Title: Bacillus subtilis ddl, D-alanine--D-alanine ligase

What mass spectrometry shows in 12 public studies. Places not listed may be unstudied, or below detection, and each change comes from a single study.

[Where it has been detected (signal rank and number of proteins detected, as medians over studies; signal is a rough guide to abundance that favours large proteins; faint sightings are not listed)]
- spores and germinating cells — rank 240 of 1500 (1 study)
- pellicle biofilm — rank 410 of 2500 (1 study)
- cultured cells — rank 340 of 1700 (8 studies, middle half 250 to 430)
- spores — rank 440 of 1500 (2 studies)

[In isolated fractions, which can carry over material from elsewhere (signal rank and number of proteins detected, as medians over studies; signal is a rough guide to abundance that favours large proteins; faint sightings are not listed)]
- cultured cells, soluble fraction — rank 160 of 1700 (1 study)

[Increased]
- ymcA deletion vs wild type, 60 min after shift to 54 °C [Bacillus subtilis cultures grown in LB medium at 37 °C]: 1.8-fold (n=3)
- ymcA deletion vs wild type, late exponential phase [Bacillus subtilis 168 cells grown in LB]: 1.6-fold (n=4)
- ymcA deletion vs (p)ppGpp0 parent, late exponential phase [Bacillus subtilis 168 cells grown in LB]: 1.7-fold (n=4)
- 20 h vs 8 h of biofilm growth [pellicle biofilm of Bacillus subtilis NCIB 3610]: 1.6-fold (n=3)
- 32 h vs 8 h of biofilm growth [pellicle biofilm of Bacillus subtilis NCIB 3610]: 1.9-fold (n=3)